# exc-13 Excretory canal abnormal exc-13, Caenorhabditis elegans

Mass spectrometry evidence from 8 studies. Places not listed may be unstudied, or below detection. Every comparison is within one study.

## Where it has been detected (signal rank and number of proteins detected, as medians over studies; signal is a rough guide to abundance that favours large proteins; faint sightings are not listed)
- dauer larva | #1700 of 3100 (1 study)
- L4 larva | #2800 of 6000 (1 study)
- whole body | #2700 of 5100 (3 studies, 2600 to 3400)
- young adult | #3100 of 5200 (2 studies, 2600 to 3700)

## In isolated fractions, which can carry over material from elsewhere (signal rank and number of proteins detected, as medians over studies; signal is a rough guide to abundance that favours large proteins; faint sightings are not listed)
- whole-animal lysate, soluble fraction | #1200 of 4000 (1 study)

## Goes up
- whole L1 larvae of Caenorhabditis elegans (wild type N2) | UV-B (60 mJ/cm2, 6 h) vs mock treatment | 17-fold (n=5)
- whole L1 larvae of Caenorhabditis elegans lin-52(n771) mutants | UV-B (60 mJ/cm2, 6 h) vs mock treatment | 19-fold (n=5)
- whole adult C. elegans worms | day 5 vs day 1 of adulthood, wild type | 1.8-fold (n=4)
- whole adult C. elegans worms | day 15 vs day 1 of adulthood, wild type | 2.6-fold (n=4)

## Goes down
- whole daf-2(e1370) mutant Caenorhabditis elegans larvae | L3 larvae (exiting dauer) vs dauer larvae | quantified only in dauer (n=3)